# CUTA (CutA divalent cation tolerance homolog) in Macaca fascicularis

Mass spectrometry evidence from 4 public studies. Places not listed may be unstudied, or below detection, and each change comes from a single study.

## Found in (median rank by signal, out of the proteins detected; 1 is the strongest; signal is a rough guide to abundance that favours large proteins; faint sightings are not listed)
- cerebrospinal fluid — #180 of 640 (1 study)
- liver — #570 of 4300 (1 study)
- spinal cord — #2500 of 5200 (1 study)
- cerebral cortex — #2900 of 5300 (1 study)

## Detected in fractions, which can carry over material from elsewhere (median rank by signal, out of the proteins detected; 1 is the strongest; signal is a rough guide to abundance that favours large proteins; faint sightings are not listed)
- cerebral cortex, synaptosomes — #510 of 7900 (1 study)